Proteins in human plasma depleted of abundant proteins, then lipase-treated [1-227 of 454]

Human blood plasma was first passed through a high-abundance protein depletion step, which strips out the most abundant proteins such as albumin and immunoglobulins, and was then incubated with lipase. Lipase hydrolyses lipid esters. It was used to help release membrane proteins, which are under-represented in plasma proteomics. The experiment tested whether the order of depletion and lipase treatment affects protein yield and diversity.

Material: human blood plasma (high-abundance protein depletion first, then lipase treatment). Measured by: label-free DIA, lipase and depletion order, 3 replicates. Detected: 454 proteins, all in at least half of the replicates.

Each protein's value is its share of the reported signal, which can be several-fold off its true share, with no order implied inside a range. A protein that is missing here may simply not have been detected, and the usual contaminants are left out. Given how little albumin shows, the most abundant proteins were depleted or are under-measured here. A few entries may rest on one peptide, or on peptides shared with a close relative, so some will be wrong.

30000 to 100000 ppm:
{"gene_name": "ALB", "protein_name": "Albumin"}
{"gene_name": "C3", "protein_name": "Complement C3"}
{"gene_name": "CP", "protein_name": "Ceruloplasmin"}
{"gene_name": "GC", "protein_name": "Vitamin D-binding protein"}
{"gene_name": "HPX", "protein_name": "Hemopexin"}

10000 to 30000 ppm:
{"gene_name": "A1BG", "protein_name": "Alpha-1B-glycoprotein"}
{"gene_name": "AHSG", "protein_name": "Alpha-2-HS-glycoprotein"}
{"gene_name": "AMBP", "protein_name": "Protein AMBP"}
{"gene_name": "APCS", "protein_name": "Serum amyloid P-component"}
{"gene_name": "APOA1", "protein_name": "Apolipoprotein A-I"}
{"gene_name": "APOH", "protein_name": "Beta-2-glycoprotein 1"}
{"gene_name": "C4A", "protein_name": "Complement C4-A"}
{"gene_name": "C4BPA", "protein_name": "C4b-binding protein alpha chain"}
{"gene_name": "CFB", "protein_name": "Complement factor B"}
{"gene_name": "CFH", "protein_name": "Complement factor H"}
{"gene_name": "CLU", "protein_name": "Clusterin"}
{"gene_name": "F2", "protein_name": "Prothrombin"}
{"gene_name": "HRG", "protein_name": "Histidine-rich glycoprotein"}
{"gene_name": "ITIH1", "protein_name": "Inter-alpha-trypsin inhibitor heavy chain H1"}
{"gene_name": "ITIH2", "protein_name": "Inter-alpha-trypsin inhibitor heavy chain H2"}
{"gene_name": "ITIH4", "protein_name": "Inter-alpha-trypsin inhibitor heavy chain H4"}
{"gene_name": "KNG1", "protein_name": "Kininogen-1"}
{"gene_name": "PLG", "protein_name": "Plasminogen"}
{"gene_name": "SERPINA1", "protein_name": "Alpha-1-antitrypsin"}
{"gene_name": "SERPINA3", "protein_name": "Alpha-1-antichymotrypsin"}
{"gene_name": "SERPINC1", "protein_name": "Antithrombin-III"}
{"gene_name": "SERPING1", "protein_name": "Plasma protease C1 inhibitor"}
{"gene_name": "TTR", "protein_name": "Transthyretin"}
{"gene_name": "VTN", "protein_name": "Vitronectin"}

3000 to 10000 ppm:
{"gene_name": "A2M", "description": "Alpha-2-macroglobulin"}
{"gene_name": "AFM", "description": "Afamin"}
{"gene_name": "AGT", "description": "Angiotensinogen"}
{"gene_name": "APOA4", "description": "Apolipoprotein A-IV"}
{"gene_name": "APOB", "description": "Apolipoprotein B-100"}
{"gene_name": "C1QB", "description": "Complement C1q subcomponent subunit B"}
{"gene_name": "C1QC", "description": "Complement C1q subcomponent subunit C"}
{"gene_name": "C1S", "description": "Complement C1s subcomponent"}
{"gene_name": "C5", "description": "Complement C5"}
{"gene_name": "C6", "description": "Complement component C6"}
{"gene_name": "C9", "description": "Complement component C9"}
{"gene_name": "CFI", "description": "Complement factor I"}
{"gene_name": "F12", "description": "Coagulation factor XII"}
{"gene_name": "FGA", "description": "Fibrinogen alpha chain"}
{"gene_name": "FN1", "description": "Fibronectin"}
{"gene_name": "GSN", "description": "Gelsolin"}
{"gene_name": "IGHG1", "description": "Immunoglobulin heavy constant gamma 1"}
{"gene_name": "IGKC", "description": "Immunoglobulin kappa constant"}
{"gene_name": "KLKB1", "description": "Plasma kallikrein"}
{"gene_name": "LRG1", "description": "Leucine-rich alpha-2-glycoprotein"}
{"gene_name": "PGLYRP2", "description": "N-acetylmuramoyl-L-alanine amidase"}
{"gene_name": "PON1", "description": "Serum paraoxonase/arylesterase 1"}
{"gene_name": "RBP4", "description": "Retinol-binding protein 4"}
{"gene_name": "SERPINA6", "description": "Corticosteroid-binding globulin"}
{"gene_name": "SERPIND1", "description": "Heparin cofactor 2"}
{"gene_name": "SERPINF1", "description": "Pigment epithelium-derived factor"}
{"gene_name": "SERPINF2", "description": "Alpha-2-antiplasmin"}

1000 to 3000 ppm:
{"gene_name": "AMY2B", "name": "Alpha-amylase 2B"}
{"gene_name": "APOD", "name": "Apolipoprotein D"}
{"gene_name": "APOE", "name": "Apolipoprotein E"}
{"gene_name": "ATRN", "name": "Attractin"}
{"gene_name": "C1QA", "name": "Complement C1q subcomponent subunit A"}
{"gene_name": "C1R", "name": "Complement C1r subcomponent"}
{"gene_name": "C1RL", "name": "Complement C1r subcomponent-like protein"}
{"gene_name": "C2", "name": "Complement C2"}
{"gene_name": "C4B", "name": "Complement C4-B"}
{"gene_name": "C4BPB", "name": "C4b-binding protein beta chain"}
{"gene_name": "C7", "name": "Complement component C7"}
{"gene_name": "C8A", "name": "Complement component C8 alpha chain"}
{"gene_name": "C8B", "name": "Complement component C8 beta chain"}
{"gene_name": "C8G", "name": "Complement component C8 gamma chain"}
{"gene_name": "CFHR1", "name": "Complement factor H-related protein 1"}
{"gene_name": "CFHR2", "name": "Complement factor H-related protein 2"}
{"gene_name": "CLEC3B", "name": "Tetranectin"}
{"gene_name": "CPB1", "name": "Carboxypeptidase B"}
{"gene_name": "CPB2", "name": "Carboxypeptidase B2"}
{"gene_name": "CPN1", "name": "Carboxypeptidase N catalytic chain"}
{"gene_name": "CPN2", "name": "Carboxypeptidase N subunit 2"}
{"gene_name": "ECM1", "name": "Extracellular matrix protein 1"}
{"gene_name": "F13B", "name": "Coagulation factor XIII B chain"}
{"gene_name": "FCN3", "name": "Ficolin-3"}
{"gene_name": "FGB", "name": "Fibrinogen beta chain"}
{"gene_name": "FGG", "name": "Fibrinogen gamma chain"}
{"gene_name": "GPX3", "name": "Glutathione peroxidase 3"}
{"gene_name": "HABP2", "name": "Factor VII-activating protease"}
{"gene_name": "HP", "name": "Haptoglobin"}
{"gene_name": "IGFALS", "name": "Insulin-like growth factor-binding protein complex acid labile subunit"}
{"gene_name": "IGHA1", "name": "Immunoglobulin heavy constant alpha 1"}
{"gene_name": "IGHG3", "name": "Immunoglobulin heavy constant gamma 3"}
{"gene_name": "IGHM", "name": "Immunoglobulin heavy constant mu"}
{"gene_name": "IGKV3-20", "name": "Immunoglobulin kappa variable 3-20"}
{"gene_name": "IGLC7", "name": "Immunoglobulin lambda constant 7"}
{"gene_name": "ITIH3", "name": "Inter-alpha-trypsin inhibitor heavy chain H3"}
{"gene_name": "LUM", "name": "Lumican"}
{"gene_name": "PON3", "name": "Serum paraoxonase/lactonase 3"}
{"gene_name": "PROS1", "name": "Vitamin K-dependent protein S"}
{"gene_name": "SERPINA4", "name": "Kallistatin"}
{"gene_name": "SERPINA7", "name": "Thyroxine-binding globulin"}
{"gene_name": "TF", "name": "Serotransferrin"}

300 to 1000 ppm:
{"symbol": "ACTB/ACTG1", "protein_name": "Actin, cytoplasmic 1"}
{"symbol": "APOA2", "protein_name": "Apolipoprotein A-II"}
{"symbol": "APOC1", "protein_name": "Apolipoprotein C-I"}
{"symbol": "APOC3", "protein_name": "Apolipoprotein C-III"}
{"symbol": "APOM", "protein_name": "Apolipoprotein M"}
{"symbol": "AZGP1", "protein_name": "Zinc-alpha-2-glycoprotein"}
{"symbol": "BCHE", "protein_name": "Cholinesterase"}
{"symbol": "BTD", "protein_name": "Biotinidase"}
{"symbol": "CD14", "protein_name": "Monocyte differentiation antigen CD14"}
{"symbol": "CELA1", "protein_name": "Chymotrypsin-like elastase family member 1"}
{"symbol": "CELA3B", "protein_name": "Chymotrypsin-like elastase family member 3B"}
{"symbol": "CFD", "protein_name": "Complement factor D"}
{"symbol": "CFHR4", "protein_name": "Complement factor H-related protein 4"}
{"symbol": "CFHR5", "protein_name": "Complement factor H-related protein 5"}
{"symbol": "CFP", "protein_name": "Properdin"}
{"symbol": "CNDP1", "protein_name": "Beta-Ala-His dipeptidase"}
{"symbol": "CRP", "protein_name": "C-reactive protein"}
{"symbol": "CST3", "protein_name": "Cystatin-C"}
{"symbol": "EFEMP1", "protein_name": "EGF-containing fibulin-like extracellular matrix protein 1"}
{"symbol": "F10", "protein_name": "Coagulation factor X"}
{"symbol": "F11", "protein_name": "Coagulation factor XI"}
{"symbol": "F13A1", "protein_name": "Coagulation factor XIII A chain"}
{"symbol": "F9", "protein_name": "Coagulation factor IX"}
{"symbol": "FBLN1", "protein_name": "Fibulin-1"}
{"symbol": "FETUB", "protein_name": "Fetuin-B"}
{"symbol": "FTH1", "protein_name": "Ferritin heavy chain"}
{"symbol": "GPLD1", "protein_name": "Phosphatidylinositol-glycan-specific phospholipase D"}
{"symbol": "HGFAC", "protein_name": "Hepatocyte growth factor activator serine protease"}
{"symbol": "HPR", "protein_name": "Haptoglobin-related protein"}
{"symbol": "IGFBP3", "protein_name": "Insulin-like growth factor-binding protein 3"}
{"symbol": "IGHA2", "protein_name": "Immunoglobulin heavy constant alpha 2"}
{"symbol": "IGHG2", "protein_name": "Immunoglobulin heavy constant gamma 2"}
{"symbol": "IGHG4", "protein_name": "Immunoglobulin heavy constant gamma 4"}
{"symbol": "IGHV3-7", "protein_name": "Immunoglobulin heavy variable 3-7"}
{"symbol": "IGHV3OR16-13", "protein_name": "Immunoglobulin heavy variable 3/OR16-13 (non-functional)"}
{"symbol": "IGHV3OR16-9", "protein_name": "Immunoglobulin heavy variable 3/OR16-9 (non-functional)"}
{"symbol": "IGKV3-7", "protein_name": "Probable non-functional immunoglobulin kappa variable 3-7"}
{"symbol": "IGKV3D-11/IGKV3-11", "protein_name": "Immunoglobulin kappa variable 3D-11"}
{"symbol": "IGLC3", "protein_name": "Immunoglobulin lambda constant 3"}
{"symbol": "LGALS3BP", "protein_name": "Galectin-3-binding protein"}
{"symbol": "LPA", "protein_name": "Apolipoprotein(a)"}
{"symbol": "LYZ", "protein_name": "Lysozyme C"}
{"symbol": "MASP1", "protein_name": "Mannan-binding lectin serine protease 1"}
{"symbol": "MST1", "protein_name": "Hepatocyte growth factor-like protein"}
{"symbol": "ORM2", "protein_name": "Alpha-1-acid glycoprotein 2"}
{"symbol": "PNLIPRP2", "protein_name": "Pancreatic lipase-related protein 2"}
{"symbol": "PROC", "protein_name": "Vitamin K-dependent protein C"}
{"symbol": "PROZ", "protein_name": "Vitamin K-dependent protein Z"}
{"symbol": "PZP", "protein_name": "Pregnancy zone protein"}
{"symbol": "SHBG", "protein_name": "Sex hormone-binding globulin"}

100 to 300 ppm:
{"gene_name": "ACTBL2", "protein": "Beta-actin-like protein 2"}
{"gene_name": "ACTC1/ACTA1", "protein": "Actin, alpha cardiac muscle 1"}
{"gene_name": "ADIPOQ", "protein": "Adiponectin"}
{"gene_name": "ALOX5", "protein": "Polyunsaturated fatty acid 5-lipoxygenase"}
{"gene_name": "ANG", "protein": "Angiogenin"}
{"gene_name": "APOL1", "protein": "Apolipoprotein L1"}
{"gene_name": "CD44", "protein": "CD44 antigen"}
{"gene_name": "CD5L", "protein": "CD5 antigen-like"}
{"gene_name": "COMP", "protein": "Cartilage oligomeric matrix protein"}
{"gene_name": "CRTAC1", "protein": "Cartilage acidic protein 1"}
{"gene_name": "DBH", "protein": "Dopamine beta-hydroxylase"}
{"gene_name": "DPEP1", "protein": "Dipeptidase 1"}
{"gene_name": "F5", "protein": "Coagulation factor V"}
{"gene_name": "FCGBP", "protein": "IgGFc-binding protein"}
{"gene_name": "FCGR3A", "protein": "Low affinity immunoglobulin gamma Fc region receptor III-A"}
{"gene_name": "GGH", "protein": "Gamma-glutamyl hydrolase"}
{"gene_name": "GP1BA", "protein": "Platelet glycoprotein Ib alpha chain"}
{"gene_name": "IGKV2-29", "protein": "Immunoglobulin kappa variable 2-29"}
{"gene_name": "IGKV4-1", "protein": "Immunoglobulin kappa variable 4-1"}
{"gene_name": "IGLV1-47", "protein": "Immunoglobulin lambda variable 1-47"}
{"gene_name": "LAMC1", "protein": "Laminin subunit gamma-1"}
{"gene_name": "LBP", "protein": "Lipopolysaccharide-binding protein"}
{"gene_name": "LCAT", "protein": "Phosphatidylcholine-sterol acyltransferase"}
{"gene_name": "LCP1", "protein": "Plastin-2"}
{"gene_name": "MAN1A1", "protein": "Mannosyl-oligosaccharide 1,2-alpha-mannosidase IA"}
{"gene_name": "MASP2", "protein": "Mannan-binding lectin serine protease 2"}
{"gene_name": "PAM", "protein": "Peptidyl-glycine alpha-amidating monooxygenase"}
{"gene_name": "PI16", "protein": "Peptidase inhibitor 16"}
{"gene_name": "PRDX4", "protein": "Peroxiredoxin-4"}
{"gene_name": "PRG4", "protein": "Proteoglycan 4"}
{"gene_name": "PTGDS", "protein": "Prostaglandin-H2 D-isomerase"}
{"gene_name": "QSOX1", "protein": "Sulfhydryl oxidase 1"}
{"gene_name": "RPS15A", "protein": "Small ribosomal subunit protein uS8"}
{"gene_name": "S100A8", "protein": "Protein S100-A8"}
{"gene_name": "SAA4", "protein": "Serum amyloid A-4 protein"}
{"gene_name": "SELENOP", "protein": "Selenoprotein P"}
{"gene_name": "SELL", "protein": "L-selectin"}
{"gene_name": "SERPINA10", "protein": "Protein Z-dependent protease inhibitor"}
{"gene_name": "TFRC", "protein": "Transferrin receptor protein 1"}
{"gene_name": "TGFBI", "protein": "Transforming growth factor-beta-induced protein ig-h3"}
{"gene_name": "THBS1", "protein": "Thrombospondin-1"}
{"gene_name": "TNXB", "protein": "Tenascin-X"}
{"gene_name": "VASN", "protein": "Vasorin"}
{"gene_name": "VWF", "protein": "von Willebrand factor"}

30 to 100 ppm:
{"gene_name": "A0A0J9YY99", "protein_name": "Ig-like domain-containing protein"}
{"gene_name": "ANPEP", "protein_name": "Aminopeptidase N"}
{"gene_name": "APOC2", "protein_name": "Apolipoprotein C-II"}
{"gene_name": "B2M", "protein_name": "Beta-2-microglobulin"}
{"gene_name": "CA1", "protein_name": "Carbonic anhydrase 1"}
{"gene_name": "CD93", "protein_name": "Complement component C1q receptor"}
{"gene_name": "CDH5", "protein_name": "Cadherin-5"}
{"gene_name": "CETP", "protein_name": "Cholesteryl ester transfer protein"}
{"gene_name": "CHL1", "protein_name": "Neural cell adhesion molecule L1-like protein"}
{"gene_name": "DPP4", "protein_name": "Dipeptidyl peptidase 4"}
{"gene_name": "EEF1A1/EEF1A1P5", "protein_name": "Elongation factor 1-alpha 1"}
{"gene_name": "F7", "protein_name": "Coagulation factor VII"}
{"gene_name": "HSPA5", "protein_name": "Endoplasmic reticulum chaperone BiP"}
{"gene_name": "IGHV3-15", "protein_name": "Immunoglobulin heavy variable 3-15"}
{"gene_name": "IGHV3-49", "protein_name": "Immunoglobulin heavy variable 3-49"}
{"gene_name": "IGHV4-34", "protein_name": "Immunoglobulin heavy variable 4-34"}
{"gene_name": "IGHV5-51", "protein_name": "Immunoglobulin heavy variable 5-51"}
{"gene_name": "IGHV6-1", "protein_name": "Immunoglobulin heavy variable 6-1"}
{"gene_name": "IGKV2D-24/IGKV2-24", "protein_name": "Probable non-functional immunoglobulin kappa variable 2D-24"}
{"gene_name": "IGLV2-14", "protein_name": "Immunoglobulin lambda variable 2-14"}
{"gene_name": "IGLV3-21", "protein_name": "Immunoglobulin lambda variable 3-21"}
{"gene_name": "IL1RAP", "protein_name": "Interleukin-1 receptor accessory protein"}
{"gene_name": "MBL2", "protein_name": "Mannose-binding protein C"}
{"gene_name": "MINPP1", "protein_name": "Multiple inositol polyphosphate phosphatase 1"}
{"gene_name": "PCOLCE", "protein_name": "Procollagen C-endopeptidase enhancer 1"}
{"gene_name": "PCYOX1", "protein_name": "Prenylcysteine oxidase 1"}
{"gene_name": "PEPD", "protein_name": "Xaa-Pro dipeptidase"}
{"gene_name": "PLTP", "protein_name": "Phospholipid transfer protein"}
{"gene_name": "PLXDC2", "protein_name": "Plexin domain-containing protein 2"}
{"gene_name": "PPBP", "protein_name": "Platelet basic protein"}
{"gene_name": "PROCR", "protein_name": "Endothelial protein C receptor"}
{"gene_name": "RNASE4", "protein_name": "Ribonuclease 4"}
{"gene_name": "SOD3", "protein_name": "Extracellular superoxide dismutase [Cu-Zn]"}
{"gene_name": "SPP2", "protein_name": "Secreted phosphoprotein 24"}
{"gene_name": "TNC", "protein_name": "Tenascin"}

Hemopexin, complement C3 and vitamin D-binding protein sit at or near the top alongside albumin, which is still present, so depletion was incomplete. Immunoglobulin constant chains do not appear among the leading rows. Mid-abundance plasma proteins such as complement factors B and H, C4b-binding protein and inter-alpha-trypsin inhibitor chains are prominent. Values are shares of total protein intensity in the sample, not absolute amounts.